## PTGIS, Prostacyclin synthase, Sus scrofa

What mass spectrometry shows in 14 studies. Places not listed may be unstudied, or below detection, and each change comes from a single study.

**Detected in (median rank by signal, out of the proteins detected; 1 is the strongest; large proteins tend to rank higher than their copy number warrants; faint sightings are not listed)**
artery | rank 200 of 2100 (1 study)
small intestine submucosa | rank 260 of 1300 (1 study)
breast | rank 600 of 2200 (1 study)
left atrium | rank 1100 of 5200 (1 study)
right atrium | rank 1200 of 5200 (1 study)
granulosa cells | rank 1000 of 3100 (1 study)
lung | rank 1600 of 6100 (1 study)
airway leukocytes | rank 1100 of 2400 (1 study)
lung | rank 1500 of 4600 (1 study)
heart | rank 1100 of 2400 (1 study)
lung lower lobe | rank 1400 of 3200 (1 study)
longissimus dorsi muscle | rank 1800 of 5100 (1 study)
endometrium | rank 1800 of 5100 (1 study)
vocal fold | rank 1000 of 1600 (1 study)
lung upper lobe | rank 1400 of 2900 (1 study)
right ventricle | rank 2000 of 5000 (1 study)
left ventricle | rank 2000 of 5000 (1 study)
pancreas | rank 2400 of 6500 (2 studies, 1900 to 2800)
pancreatic ductal organoids | rank 3000 of 8300 (1 study)

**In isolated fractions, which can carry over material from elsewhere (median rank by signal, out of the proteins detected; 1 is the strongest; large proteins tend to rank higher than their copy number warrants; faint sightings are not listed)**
artery, decellularized extracellular matrix | rank 280 of 2400 (1 study)
breast, decellularized extracellular matrix | rank 320 of 1300 (1 study)

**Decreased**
longissimus dorsi muscle of small-body Lijiang pigs; 6 months vs 0 months old, small-body Lijiang pigs: 1.6x (n=3)